## Mus musculus Mtnd1 – NADH-ubiquinone oxidoreductase chain 1

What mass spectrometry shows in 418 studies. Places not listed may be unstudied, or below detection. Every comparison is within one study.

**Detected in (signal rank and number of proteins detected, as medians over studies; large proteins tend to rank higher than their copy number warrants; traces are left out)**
  cardiomyocytes  no. 160 of 1800 (3 studies, 160 to 1500)
  right ventricle  no. 310 of 4600 (3 studies, 120 to 1100)
  left ventricle  no. 360 of 4700 (4 studies, 120 to 770)
  adipose tissue  no. 460 of 6500 (1 study)
  quadriceps muscle  no. 410 of 4700 (2 studies, 210 to 600)
  tibialis anterior muscle  no. 330 of 2500 (2 studies)
  brown adipose tissue  no. 450 of 4500 (10 studies, middle half 320 to 600)
  heart infarct border zone  no. 400 of 2900 (1 study)
  skeletal muscle  no. 460 of 3600 (11 studies, middle half 360 to 990)
  cardiac outflow tract  no. 620 of 6200 (1 study)
  extensor digitorum longus muscle  no. 460 of 3400 (2 studies, 240 to 680)
  heart  no. 490 of 3500 (32 studies, middle half 280 to 740)
  soleus muscle  no. 560 of 4500 (6 studies, 270 to 1800)
  skeletal muscle fibers  no. 350 of 1500 (3 studies, 300 to 690)
  triceps brachii muscle  no. 420 of 2000 (1 study)
  gastrocnemius muscle  no. 590 of 3400 (5 studies, 250 to 880)
  large intestine  no. 900 of 7300 (1 study)
  corpus callosum  no. 960 of 5100 (2 studies, 880 to 1000)
  gonadal adipose tissue  no. 1100 of 6400 (1 study)
  brain endothelial cells  no. 1000 of 5500 (3 studies, 520 to 1300)
  brainstem  no. 1100 of 5000 (2 studies, 900 to 1200)
  heart left ventricle  no. 710 of 2200 (5 studies, 240 to 2300)
  striatum  no. 1200 of 5700 (3 studies, 750 to 2400)
  primary neurons  no. 1500 of 9200 (1 study)
  gastric epithelial cells  no. 1000 of 4400 (1 study)
  hippocampal neurons  no. 1400 of 7300 (2 studies, 1300 to 1400)
  muscle  no. 750 of 2200 (2 studies, 510 to 980)
  liver-recruited macrophages  no. 1100 of 4600 (1 study)
  hypothalamus  no. 1200 of 5000 (8 studies, middle half 920 to 1600)
  MIN6 cells  no. 1600 of 8300 (1 study)
  thoracic aorta  no. 1500 of 7900 (1 study)
  kidney cortex  no. 710 of 1700 (1 study)
  cortical neurons  no. 1400 of 6900 (3 studies, 990 to 5700)
  thalamus  no. 690 of 1500 (1 study)
  stomach  no. 1600 of 7700 (3 studies, 780 to 1600)
  pancreas  no. 1600 of 7400 (2 studies, 1100 to 2000)
  medial forebrain bundle  no. 700 of 1500 (1 study)
  cortex  no. 1400 of 5400 (2 studies, 850 to 1900)
  olfactory bulb  no. 990 of 2800 (1 study)
  aortic root  no. 930 of 2400 (1 study)
  subcutaneous adipose tissue  no. 1800 of 8700 (1 study)
  kidney  no. 1400 of 5100 (23 studies, middle half 1000 to 1900)
  peritoneal macrophages  no. 1600 of 6800 (1 study)
  kidney glomerulus  no. 1800 of 8800 (1 study)
  retina  no. 1300 of 4500 (9 studies, middle half 1100 to 1400)
  brain  no. 1500 of 5300 (32 studies, middle half 810 to 2400)
  caudate putamen  no. 770 of 1500 (1 study)
  ventral mesencephalon  no. 790 of 1500 (1 study)
  hippocampus  no. 1400 of 4500 (29 studies, middle half 910 to 1700)
  cultured microglia  no. 1700 of 7000 (1 study)
  intestine  no. 1900 of 7800 (2 studies, 1400 to 2300)
  liver  no. 1600 of 5300 (52 studies, middle half 1100 to 2200)
  cerebellum  no. 1700 of 5700 (6 studies, 700 to 2600)
  superior mesenteric artery  no. 1100 of 2400 (1 study)
  subcutaneous white adipose tissue  no. 1800 of 6100 (3 studies, 1400 to 2000)
  visceral adipose tissue  no. 2100 of 8700 (1 study)
  spleen  no. 2100 of 8100 (7 studies, 1400 to 5300)
  gonadal white adipocytes  no. 2100 of 7600 (1 study)
  kidney tubules  no. 1800 of 6100 (2 studies, 1300 to 2300)
  hepatoma cells  no. 2200 of 8600 (1 study)
  cortical cultures (Mus musculus with Human alphaherpesvirus 1)  no. 1500 of 4100 (1 study)
  cortical cultures  no. 1600 of 4200 (1 study)
  hematopoietic progenitor cells  no. 2000 of 6600 (1 study)
  dorsal root ganglion  no. 2300 of 8800 (2 studies, 1800 to 2800)
  bone marrow  no. 2100 of 7600 (2 studies, 1600 to 2600)
  flexor digitorum brevis muscle  no. 1000 of 1700 (1 study)
  hepatocytes  no. 1700 of 4900 (4 studies, 660 to 3300)
  intestinal organoids  no. 1800 of 5300 (2 studies, 1600 to 2100)
  spinal cord  no. 1800 of 5300 (2 studies, 1200 to 2500)
  intestinal epithelial cells  no. 2200 of 7300 (1 study)
  lung  no. 2200 of 7400 (6 studies, 1500 to 2500)
  immortalized macrophages  no. 1800 of 4900 (1 study)
  CD4+ T cells  no. 2300 of 7400 (3 studies, 2000 to 3600)
  small intestine  no. 2200 of 6900 (1 study)
  medial prefrontal cortex  no. 1300 of 2400 (1 study)
  thymus  no. 2400 of 7800 (3 studies, 1000 to 3000)
  aorta  no. 1900 of 4400 (3 studies, 1700 to 2300)
  hippocampal slice culture  no. 1200 of 1700 (1 study)
  jejunum  no. 2100 of 5400 (3 studies, 920 to 6700)
  lineage-negative bone marrow cells  no. 1800 of 4000 (1 study)
  IMG microglial cells  no. 2500 of 7700 (2 studies, 1800 to 3200)
  cerebral cortex  no. 2300 of 6500 (10 studies, middle half 1500 to 3300)
  alveolar macrophages  no. 1800 of 4000 (1 study)
  pancreatic islets  no. 2700 of 8400 (3 studies, 1100 to 2800)
  testis  no. 2700 of 8400 (3 studies, 2700 to 7200)
  glomerulus  no. 1900 of 4000 (3 studies, 1400 to 1900)
  lymph node fibroblastic reticular cells  no. 1600 of 2800 (1 study)
  proximal colon  no. 2300 of 5900 (1 study)
  spinal cord macrophages  no. 2800 of 8400 (1 study)
  embryonic fibroblasts  no. 2400 of 6400 (11 studies, middle half 1900 to 2800)
  colon epithelium (Mus musculus with Citrobacter rodentium)  no. 2500 of 6300 (1 study)
  circle of Willis  no. 2000 of 4000 (1 study)
  γδT17 cells  no. 2500 of 6100 (1 study)
  distal colon  no. 2500 of 6000 (1 study)
  small intestine epithelium  no. 2100 of 4200 (2 studies, 1800 to 2400)
  microglia  no. 2700 of 6500 (6 studies, 960 to 4200)
  neuroblastoma tumor  no. 3000 of 8200 (2 studies, 2600 to 3500)
  marginal zone B cells  no. 2300 of 4900 (1 study)
  pancreatic epithelial cells  no. 2400 of 5400 (1 study)
  splenic marginal zone B cells  no. 2300 of 4900 (1 study)
  Paneth cells  no. 2300 of 4600 (1 study)
  hippocampal CA pyramidal cell layer  no. 2100 of 3800 (1 study)
  colon  no. 2000 of 3400 (7 studies, 1600 to 3900)
  muscle stem cells  no. 2600 of 5900 (2 studies, 2400 to 2800)
  ovary  no. 2900 of 6900 (2 studies, 2300 to 3500)
  sperm  no. 2100 of 3800 (2 studies, 1600 to 2700)
  osteoclasts  no. 2000 of 3400 (1 study)
  neural retina  no. 2800 of 6200 (2 studies, 2400 to 3200)
  forebrain excitatory neurons  no. 2400 of 4700 (1 study)
  bone marrow inflammatory monocytes  no. 3000 of 6700 (1 study)
  embryonic stem cells  no. 3100 of 7200 (5 studies, 1200 to 4900)
  colon epithelial cells  no. 2600 of 4900 (2 studies, 1200 to 4000)
  gastruloids  no. 2700 of 5000 (1 study)
  C2C12 myotubes  no. 2300 of 3800 (3 studies, 2000 to 2400)
  nucleus accumbens  no. 2200 of 3400 (2 studies, 890 to 3600)
  naive CD8+ T cells  no. 2500 of 4300 (1 study)
  spinal cord stem cell cultures  no. 3400 of 7700 (1 study)
  bone marrow-derived macrophages  no. 3100 of 6300 (3 studies, 3000 to 3900)
  activated B cells  no. 3400 of 7800 (2 studies, 3400 to 3500)
  ileum  no. 3100 of 6100 (1 study)
  RAW264.7 cells  no. 2900 of 4900 (1 study)
  spleen B cells  no. 3000 of 5300 (1 study)
  reprogrammed hepatocytes  no. 2600 of 3800 (1 study)
  blood myeloid cells  no. 3300 of 6000 (1 study)
  embryo head  no. 3700 of 7400 (1 study)
  embryo  no. 3300 of 5700 (1 study)
  BV-2 cells  no. 3500 of 6200 (3 studies, 1600 to 4100)
  Paneth cells (Mus musculus with Salmonella enterica)  no. 3000 of 4600 (1 study)
  CD8+ T cells  no. 3700 of 6700 (8 studies, middle half 2300 to 4100)
  calvarial osteoblasts  no. 3200 of 4800 (1 study)
  head  no. 3500 of 5800 (1 study)
  colon (Mus musculus with Citrobacter rodentium)  no. 3200 of 4700 (1 study)
  Th2 cells  no. 4000 of 7200 (2 studies, 3200 to 4700)
  B cells  no. 3600 of 6000 (1 study)
  preosteoclasts  no. 3500 of 5600 (1 study)
  MutuDC cells  no. 3900 of 6400 (1 study)
  paw skin  no. 4000 of 6900 (2 studies, 3600 to 4400)
  sciatic nerve  no. 3900 of 6400 (3 studies, 2600 to 4100)
  bEnd.3 cells  no. 3600 of 5300 (2 studies, 3200 to 3900)
  round spermatids  no. 3500 of 5200 (1 study)
  C2C12 cells  no. 3900 of 6100 (2 studies, 3300 to 4500)
  cytotoxic T cells  no. 4200 of 6800 (2 studies, 4100 to 4200)
  pancreatic cancer cells  no. 4300 of 7100 (1 study)
  tenocytes  no. 4100 of 6200 (1 study)
  diaphragm  no. 4100 of 6100 (1 study)
  immortalized bone marrow-derived macrophages  no. 4200 of 6300 (1 study)
  hippocampal graft (Homo sapiens with Mus musculus)  no. 4700 of 7600 (1 study)
  splenic red pulp macrophages  no. 4500 of 6400 (1 study)
  forebrain  no. 5100 of 7600 (1 study)
  blood progenitor cells  no. 5800 of 8300 (1 study)
  glomeruli  no. 6400 of 9700 (1 study)

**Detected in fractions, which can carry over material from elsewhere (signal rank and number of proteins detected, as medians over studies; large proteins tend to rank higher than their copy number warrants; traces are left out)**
  brain, mitochondria  no. 97 of 1900 (1 study)
  heart, integral membranes  no. 200 of 1100 (1 study)
  kidney tubular epithelial cells, mitochondria  no. 250 of 1400 (1 study)
  heart, membranes  no. 370 of 2700 (1 study)
  cortical neuron soma, soma  no. 570 of 5800 (1 study)
  skeletal muscle, soluble fraction  no. 430 of 3100 (1 study)
  hippocampus, synaptosomes  no. 600 of 5600 (2 studies, 240 to 950)
  hippocampus, P2 membrane fraction  no. 430 of 2900 (1 study)
  brown adipocytes, mitochondria  no. 480 of 3200 (1 study)
  brown adipose tissue, mitochondria  no. 450 of 2700 (2 studies, 240 to 660)
  striatum, synaptosomes  no. 820 of 7800 (1 study)
  cortical neuron neurites, neurites  no. 790 of 4500 (1 study)
  cerebral cortex, synaptosomes  no. 1100 of 8100 (1 study)
  skeletal muscle, insoluble fraction  no. 530 of 1800 (1 study)
  brain, membranes  no. 870 of 4000 (2 studies, 530 to 1200)
  brain, synaptic vesicles  no. 770 of 3100 (1 study)
  synaptosomes  no. 770 of 3000 (1 study)
  liver, membranes  no. 990 of 3400 (1 study)
  retina, membranes  no. 1100 of 4200 (1 study)
  spinal cord, insoluble fraction  no. 1100 of 3800 (1 study)
  embryonic stem cells, nucleus  no. 1500 of 6700 (1 study)
  bone marrow, membranes  no. 1700 of 8500 (1 study)

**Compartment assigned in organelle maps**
  mitochondrion  liver, E14TG2a cells

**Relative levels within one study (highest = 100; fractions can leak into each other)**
  kidney 100, thymus 16, spleen 9
  cultured microglia 100, BV-2 cells 92, microglia 28
  heart 100, brain 40, skeletal muscle 35, stomach 19, down to small intestine 5
  dorsal spinal cord 100, dorsal root ganglion 49, sciatic nerve 25, paw skin 20
  fractions of 4T1 cells: motile vesicles 100, blebbisomes 86, 2800 g pellet 67, large extracellular vesicles 16, down to small extracellular vesicles 1

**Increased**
  MYCi361 vs untreated, both activated — primary B cells from mouse lymph nodes — 2.7× (n=3)
  GATA-2 -77 enhancer mutant vs wild type — FACS-sorted blood progenitor cells from mice — 2.7× (n=3)
  leukemia with heterozygous mutant IL7R vs control pro/pre-B cells — sorted CD45-intermediate B220-intermediate IgM-negative pro- and pre-B cell precursors from bone marrow of mice — 1.8× (n=3)
  4 weeks vs 1 week of age — brain of C57BL/6J mice — 1.8× (n=9)
  CD3/CD28 activation for 24 h vs non-stimulated, empty vector — primary CD4+ T cells from mice transduced with an empty vector — 1.8× (n=4)
  Beng50 vs untreated, wild-type cells — cultured mouse cells with wild-type ZNG1 — quantified only in WT Beng50 (n=4)
  4 weeks vs 1 week of age — kidney of C57BL/6J mice — 2.8× (n=10)
  NPLC0393 vs no NPLC0393, both with CCl4 — liver of male C57BL/6 mice — 4.7× (n=3)
  bleomycin vs saline, in Vcan heterozygous mice — lung tissue of mice — 2× (n=3)
  Erk1 R84H vs wild-type Erk1, day 3 — NIH3T3 mouse fibroblast stable clones expressing human Erk1 — 2.4× (n=3)
  cold (5 °C) vs thermoneutral (30 °C), 3 weeks — subcutaneous white adipose tissue of male C57BL/6J mice — 3.4× (n=5)

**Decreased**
  activated vs naive — primary B cells from mouse lymph nodes — 18× (n=3)
  anti-CD40 + IL-4 (40 h) vs naive — B cells purified from lymph nodes of adult C57BL/6 mice — 2.2× (n=3)
  anti-IgM + anti-CD40 + IL-4 (40 h) vs naive — B cells purified from lymph nodes of adult C57BL/6 mice — 1.7× (n=3)
  anti-IgM + IL-4 (40 h) vs naive — B cells purified from lymph nodes of adult C57BL/6 mice — 2.2× (n=3)
  cold (6 °C) for 7 days vs thermoneutrality (30 °C) — crude mitochondrial fraction from brown adipose tissue of adult mice — quantified only in thermoneutral (n=3)
  germline Ucp1 knockout vs wild type — brown adipose tissue of adult mice — 2.1× (n=8)
  sorafenib vs DMSO — C2C12 mouse myotubes — 1.9× (n=3)
  Acly shRNA knockdown vs control — mouse C3H10T1/2 cells — 1.6× (n=3)
  wild-type C. rodentium-attached cells (6 dpi) vs uninfected — EpCAM+ colonic epithelial cells sorted from distal colon of C57BL/6 mice — 1.9× (n=3)
  CRM12 C. rodentium-attached cells (6 dpi) vs uninfected — EpCAM+ colonic epithelial cells sorted from distal colon of C57BL/6 mice — 1.6× (n=3)
  Usp30 knockout vs wild type, IL-2 maintained — in vitro activated cytotoxic T lymphocytes from mouse, maintained in IL-2 — 2.3× (n=4)
  Usp30 knockout vs wild type, both restimulated with anti-CD3 for 4.5 h — in vitro activated cytotoxic T lymphocytes from mouse, maintained in IL-2 — 2.7× (n=4)
  Usp30 knockout vs wild type, both restimulated with anti-CD3 for 4.5 h plus cycloheximide — in vitro activated cytotoxic T lymphocytes from mouse, maintained in IL-2 — 2.3× (n=4)
  serum/LIF steady state vs 2iL ground state — mouse E14Tg2a embryonic stem cells — quantified only in 2iL ground state (n=3)
  Bud23 knockout (Mck-Cre) vs Cre-negative littermate control — hearts of 26-day-old Bud23 fl/fl mice — 1.6× (n=3)
  heterozygous Chchd10 mutant knock-in vs wild type — heart tissue of mice — 2.3× (n=4)
  Ant1 knockout vs wild type — hearts of C57BL/6J mice — 4.5× (n=3)
  Barth syndrome model vs wild type, both given solvent — heart tissue of mice — 2.8× (n=3)
  cardiomyocyte Rhot1/2 knockout vs control, at 4 weeks of age — left ventricular heart tissue of mice with cardiomyocyte-selective Rhot1/2 deletion or controls — 1.6× (n=6)
  Lrrc58 siRNA B vs scramble siRNA — primary hepatocytes isolated from mouse liver, cultured — 1.4× (n=5)
  CMTR1 conditional knockout (Emx1-Cre) vs wild type — hippocampus of 10-week-old male mice — 1.7× (n=4)
  LPS (24 h) vs untreated, in wild type cells — immortalized adult-derived mouse microglial (IMG) cells — 1.8× (n=3)
  wild-type Citrobacter rodentium infection vs uninfected — intestinal epithelial cells isolated from the colon of mice — 1.4× (n=2)
  unilateral ureteral obstruction vs sham operation — kidney of adult mice — 6× (n=5)
  CCl4 vs olive oil control — liver of male C57BL/6 mice — 1.9× (n=3)
  IMT vs vehicle, both on a chow diet — liver tissue of adult male C57BL/6N mice on a chow diet — 2.5× (n=3)
  IMT vs vehicle, both on a high-fat diet — liver tissue of adult male C57BL/6N mice on a high-fat diet — 2.7× (n=3)
  IMT vs vehicle, both on a chow diet — ultrapure mitochondria isolated from liver of adult male C57BL/6N mice on a chow diet — 2.1× (n=3)
  IMT vs vehicle, both on a high-fat diet — ultrapure mitochondria isolated from liver of adult male C57BL/6N mice on a high-fat diet — 2.7× (n=3)
  advanced NASH (fibrotic) vs normal — liver of mice — 1.6× (n=8)
  liver-specific Lonp1 knockout vs wild type — liver of mice — 2.8× (n=3)
  arachidonic acid-rich ARASCO oil diet vs standard HFFC diet, in Faah S268D knock-in mice — liver of adult mice fed a high-fat, high-fructose, high-cholesterol (HFFC) diet — 1.6× (n=7)
  hepatocyte-specific Atg7 knockout vs control — cytoplasmic fraction of livers from 3-month-old C57BL/6 mice — 1.6×
  Neisseria OMVs (50 µg/mL, 24 h) vs PBS — mouse macrophages in culture — 2.7× (n=3)
  LPS vs untreated, in ROSA control knockout cells — RAW264.7-Dox-Cas9 mouse macrophage cells with Cas9 induced by doxycycline — 2.4× (n=3)
  homozygous R349P desmin knock-in vs wild type, type I fibers — laser-microdissected type I fibers of soleus and tibialis anterior muscle from mice — 3.8× (n=3)
  homozygous R349P desmin knock-in vs wild type, type IIa fibers — laser-microdissected type IIa fibers of soleus and tibialis anterior muscle from mice — 4.4× (n=3)
  PolgA mtDNA mutator vs wild type, both sedentary — striatum of 30-week-old male mice — 1.5× (n=4)
  smooth muscle-specific LRP1 knockout vs wild type — superior mesenteric artery of 14-week-old mice — 2.5× (n=4)
  high-fat diet vs control diet — visceral white adipose tissue of adult male C57BL/6 mice — 1.7× (n=6)

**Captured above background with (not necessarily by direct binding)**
  astrocyte TurboID endfoot pull-down vs tdTomato control pull-down, both PBS-injected — streptavidin pull-downs of biotinylated proteins from isolated cortical blood vessels of adult mice with astrocyte-specific AAV expression — 3.3× (n=3)
  astrocyte TurboID endfoot pull-down vs tdTomato control pull-down, both LPS-injected — streptavidin pull-downs of biotinylated proteins from isolated cortical blood vessels of adult mice with astrocyte-specific AAV expression — 4.5× (n=3)
  APEX2-CDK3 proximity labeling vs control AAV — biotin-phenol proximity-labeled streptavidin pull-downs from AAV-infected primary mouse cortical neurons — quantified only in APEX2-CDK3 (n=3)

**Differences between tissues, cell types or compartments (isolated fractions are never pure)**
  MoVes vs small EVs — extracellular vesicles from mouse 4T1 breast cancer cells — 280× higher (n=3)
  MoVes vs large EVs — extracellular vesicles from mouse 4T1 breast cancer cells — 5.3× higher (n=3)
  isolated brain endothelial cells vs full brain tissue — Mus musculus — 1.8× lower (n=4)
  dorsal spinal cord vs dorsal root ganglia — Mus musculus — 2× higher (n=6)
  kidney vs brain — Mus musculus — 1.4× higher (n=2)
  kidney vs liver, ZT7 — Mus musculus nuclear extract — 2.7× higher (n=3)
  lung vs kidney — Mus musculus — quantified only in kidney (n=3)
  nucleus vs whole cell input — mouse neural stem cells — 1.6× lower (n=4)